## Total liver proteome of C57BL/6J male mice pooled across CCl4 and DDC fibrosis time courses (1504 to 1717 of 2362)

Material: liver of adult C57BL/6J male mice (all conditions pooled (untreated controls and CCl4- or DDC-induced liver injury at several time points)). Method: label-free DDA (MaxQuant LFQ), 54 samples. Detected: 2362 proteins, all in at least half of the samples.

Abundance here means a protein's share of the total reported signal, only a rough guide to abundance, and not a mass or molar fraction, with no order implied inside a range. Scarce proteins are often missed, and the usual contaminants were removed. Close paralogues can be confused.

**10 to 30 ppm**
Symbol	Description
Acot1	Acyl-coenzyme A thioesterase 1
Acot7	Cytosolic acyl coenzyme A thioester hydrolase
Acot8	Acyl-coenzyme A thioesterase 8
Acp5	Tartrate-resistant acid phosphatase type 5
Adi1	Acireductone dioxygenase
Agpat3	1-acyl-sn-glycerol-3-phosphate acyltransferase gamma
Akr1b7	Aldo-keto reductase family 1 member B7
Aldoc	Fructose-bisphosphate aldolase C
Ank3	Ankyrin-3
Ankfy1	Rabankyrin-5
Anp32b	Acidic leucine-rich nuclear phosphoprotein 32 family member B
Anxa3	Annexin A3
Ap1s1	AP-1 complex subunit sigma-1A
Ap3d1	AP-3 complex subunit delta-1
Apoo	MICOS complex subunit Mic26
Arhgap1	Rho GTPase-activating protein 1
Arpc1a	Actin-related protein 2/3 complex subunit 1A
Arpc5	Actin-related protein 2/3 complex subunit 5
Atg3	Ubiquitin-like-conjugating enzyme ATG3
Atp13a1	Endoplasmic reticulum transmembrane helix translocase
Atp1b3	Sodium/potassium-transporting ATPase subunit beta-3
Bax	Apoptosis regulator BAX
Btf3	Transcription factor BTF3
Bub3	Mitotic checkpoint protein BUB3
C1qbp	Complement component 1 Q subcomponent-binding protein, mitochondrial
C8g	Complement component C8 gamma chain
Cacybp	Calcyclin-binding protein
Capns1	Calpain small subunit 1
Casp3	Caspase-3
Cbx3	Chromobox protein homolog 3
Ccs	Copper chaperone for superoxide dismutase
Cdc37	Hsp90 co-chaperone Cdc37
Cdh1	Cadherin-1
Cdh2	Cadherin-2
Cdk6	Cyclin-dependent kinase 6
Cds2	Phosphatidate cytidylyltransferase 2
Chil3	Chitinase-like protein 3
Clpp	ATP-dependent Clp protease proteolytic subunit, mitochondrial
Clptm1	Putative lipid scramblase CLPTM1
Clpx	ATP-dependent clpX-like chaperone, mitochondrial
Cmah	Cytidine monophosphate-N-acetylneuraminic acid hydroxylase
Cnbp	CCHC-type zinc finger nucleic acid binding protein
Col6a5	Collagen alpha-5(VI) chain
Colgalt1	Procollagen galactosyltransferase 1
Copg2	Coatomer subunit gamma-2
Cox5b	Cytochrome c oxidase subunit 5B, mitochondrial
Cox7a2	Cytochrome c oxidase subunit 7A2, mitochondrial
Cpne1	Copine-1
Csrp1	Cysteine and glycine-rich protein 1
Cul1	Cullin-1
Cul4a	Cullin-4A
Dap3	Small ribosomal subunit protein mS29
Dcakd	Dephospho-CoA kinase domain-containing protein
Dcps	m7GpppX diphosphatase
Ddx17	Probable ATP-dependent RNA helicase DDX17
Ddx21	Nucleolar RNA helicase 2
Deptor	DEP domain-containing mTOR-interacting protein
Dhrs7b	Dehydrogenase/reductase SDR family member 7B
Dnajb4	DnaJ homolog subfamily B member 4
Drg2	Developmentally-regulated GTP-binding protein 2
Dync1i2	Cytoplasmic dynein 1 intermediate chain 2
Eif2b4	Translation initiation factor eIF2B subunit delta
Eif4e	Eukaryotic translation initiation factor 4E
Eif5	Eukaryotic translation initiation factor 5
Eloc	Elongin-C
Emc2	ER membrane protein complex subunit 2
Emilin1	EMILIN-1
Epb41l2	Band 4.1-like protein 2
Epb41l5	Band 4.1-like protein 5
Eps8l2	Epidermal growth factor receptor kinase substrate 8-like protein 2
Esyt2	Extended synaptotagmin-2
Fabp2	Fatty acid-binding protein, intestinal
Fahd2a	Oxaloacetate tautomerase Fahd2a, mitochondrial
Fam162a	Protein FAM162A
Fbln5	Fibulin-5
Fermt3	Fermitin family homolog 3
Fkbp1a	Peptidyl-prolyl cis-trans isomerase FKBP1A
Fkbp2	Peptidyl-prolyl cis-trans isomerase FKBP2
Fscn1	Fascin
Fxr1	RNA-binding protein FXR1
G3bp1	Ras GTPase-activating protein-binding protein 1
Gba1	Lysosomal acid glucosylceramidase
Get3	ATPase GET3
Gfm2	Ribosome-releasing factor 2, mitochondrial
Gfpt1	Glutamine--fructose-6-phosphate aminotransferase [isomerizing] 1
Glb1	Beta-galactosidase
Gmfb	Glia maturation factor beta
Gmppa	Mannose-1-phosphate guanylyltransferase regulatory subunit alpha
Gps1	COP9 signalosome complex subunit 1
Hdgf	Hepatoma-derived growth factor
Hdhd5	Haloacid dehalogenase-like hydrolase domain-containing 5
Hebp1	Heme-binding protein 1
Hmbs	Porphobilinogen deaminase
Hnrnpll	Heterogeneous nuclear ribonucleoprotein L-like
Hp1bp3	Heterochromatin protein 1-binding protein 3
Huwe1	E3 ubiquitin-protein ligase HUWE1
Ifitm3	Interferon-induced transmembrane protein 3
Ilf2	Interleukin enhancer-binding factor 2
Impdh2	Inosine-5'-monophosphate dehydrogenase 2
Ipo5	Importin-5
Isyna1	Inositol-3-phosphate synthase 1
Itpa	Inosine triphosphate pyrophosphatase
Kpna3	Importin subunit alpha-4
L3hypdh	Trans-L-3-hydroxyproline dehydratase
Lasp1	LIM and SH3 domain protein 1
Lhpp	Phospholysine phosphohistidine inorganic pyrophosphate phosphatase
Lima1	LIM domain and actin-binding protein 1
Lpcat3	Lysophospholipid acyltransferase 5
Lsr	Lipolysis-stimulated lipoprotein receptor
Ltf	Lactotransferrin
Lyplal1	Lysophospholipase-like protein 1
Magt1	Dolichyl-diphosphooligosaccharide--protein glycosyltransferase subunit MAGT1
Maoa	Amine oxidase [flavin-containing] A
Map2k1	Dual specificity mitogen-activated protein kinase kinase 1
Map4	Microtubule-associated protein 4
Mapk1	Mitogen-activated protein kinase 1
Mat2b	Methionine adenosyltransferase 2 subunit beta
Mcts1	Malignant T-cell-amplified sequence 1
Metap1	Methionine aminopeptidase 1
Mgll	Monoglyceride lipase
Mocos	Molybdenum cofactor sulfurase
Mrpl15	Large ribosomal subunit protein uL15m
Mrpl23	Large ribosomal subunit protein uL23m
Mrpl44	Large ribosomal subunit protein mL44
Mrps27	Small ribosomal subunit protein mS27
Mrps30	Large ribosomal subunit protein mL65
Mtnd1	NADH-ubiquinone oxidoreductase chain 1
Myg1	MYG1 exonuclease
Mylk	Myosin light chain kinase, smooth muscle
Myo6	Unconventional myosin-VI
Nans	N-acetylneuraminate-9-phosphate synthase
Nceh1	Neutral cholesterol ester hydrolase 1
Ndufb6	NADH dehydrogenase [ubiquinone] 1 beta subcomplex subunit 6
Ndufb7	NADH dehydrogenase [ubiquinone] 1 beta subcomplex subunit 7
Ndufs4	NADH dehydrogenase [ubiquinone] iron-sulfur protein 4, mitochondrial
Ndufs8	NADH dehydrogenase [ubiquinone] iron-sulfur protein 8, mitochondrial
Ndufv2	NADH dehydrogenase [ubiquinone] flavoprotein 2, mitochondrial
Nid1	Nidogen-1
Nln	Neurolysin, mitochondrial
Nsf	Vesicle-fusing ATPase
Nt5c	5'(3')-deoxyribonucleotidase, cytosolic type
Nt5c2	Cytosolic purine 5'-nucleotidase
Nudt2	Bis(5'-nucleosyl)-tetraphosphatase [asymmetrical]
Nudt21	Cleavage and polyadenylation specificity factor subunit 5
Nutf2	Nuclear transport factor 2
Opa3	Optic atrophy 3 protein homolog
Paqr9	Membrane progesterone receptor epsilon
Parva	Alpha-parvin
Pfas	Phosphoribosylformylglycinamidine synthase
Pgp	Glycerol-3-phosphate phosphatase
Pitpna	Phosphatidylinositol transfer protein alpha isoform
Pitpnb	Phosphatidylinositol transfer protein beta isoform
Plpbp	Pyridoxal phosphate homeostasis protein
Pnpt1	Polyribonucleotide nucleotidyltransferase 1, mitochondrial
Pon2	Serum paraoxonase/arylesterase 2
Ppid	Peptidyl-prolyl cis-trans isomerase D
Ppm1a	Protein phosphatase 1A
Ppp2r2a	Serine/threonine-protein phosphatase 2A 55 kDa regulatory subunit B alpha isoform
Prkaca	cAMP-dependent protein kinase catalytic subunit alpha
Psap	Prosaposin
Ptcd3	Small ribosomal subunit protein mS39
Ptgr1	Prostaglandin reductase 1
Ptpa	Serine/threonine-protein phosphatase 2A activator
Pycr3	Pyrroline-5-carboxylate reductase 3
Rab21	Ras-related protein Rab-21
Rab5a	Ras-related protein Rab-5A
Rab5b	Ras-related protein Rab-5B
Rabggta	Geranylgeranyl transferase type-2 subunit alpha
Raly	RNA-binding protein Raly
Rap1a	Ras-related protein Rap-1A
Rap2c/Rap2a	Ras-related protein Rap-2c
Rbbp7	Histone-binding protein RBBP7
Rbm14	RNA-binding protein 14
Rhog	Rho-related GTP-binding protein RhoG
Rhot1	Mitochondrial Rho GTPase 1
Rps21	Small ribosomal subunit protein eS21
Rsl1d1	Ribosomal L1 domain-containing protein 1
S100a8	Protein S100-A8
S100a9	Protein S100-A9
Scamp3	Secretory carrier-associated membrane protein 3
Scarb1	Scavenger receptor class B member 1
Sec23ip	SEC23-interacting protein
Sel1l	Protein sel-1 homolog 1
Selenoo	Protein adenylyltransferase SelO, mitochondrial
Sfxn5	Sideroflexin-5
Skic8	Superkiller complex protein 8
Slc16a1	Monocarboxylate transporter 1
Slc25a4	ADP/ATP translocase 1
Slc3a2	Amino acid transporter heavy chain SLC3A2
Smc1a	Structural maintenance of chromosomes protein 1A
Snrpb/Snrpn	Small nuclear ribonucleoprotein-associated protein B
Snx5	Sorting nexin-5
Spcs3	Signal peptidase complex subunit 3
Spryd4	SPRY domain-containing protein 4
Sult1b1	Sulfotransferase 1B1
Taco1	Translational activator of cytochrome c oxidase 1
Tapbp	Tapasin
Tbl2	Transducin beta-like protein 2
Tgfbi	Transforming growth factor-beta-induced protein ig-h3
Thrap3	Thyroid hormone receptor-associated protein 3
Timm23	Mitochondrial import inner membrane translocase subunit Tim23
Tjp2	Tight junction protein 2
Tm9sf2	Transmembrane 9 superfamily member 2
Tmed4	Transmembrane emp24 domain-containing protein 4
Tmem135	Transmembrane protein 135
Tmem30a	Cell cycle control protein 50A
Tmx1	Thioredoxin-related transmembrane protein 1
Top1	DNA topoisomerase 1
Tsn	Translin
Ube2l3	Ubiquitin-conjugating enzyme E2 L3
Ubxn4	UBX domain-containing protein 4
Ufd1	Ubiquitin recognition factor in ER-associated degradation protein 1
Ufsp2	Ufm1-specific protease 2
Usp10	Ubiquitin carboxyl-terminal hydrolase 10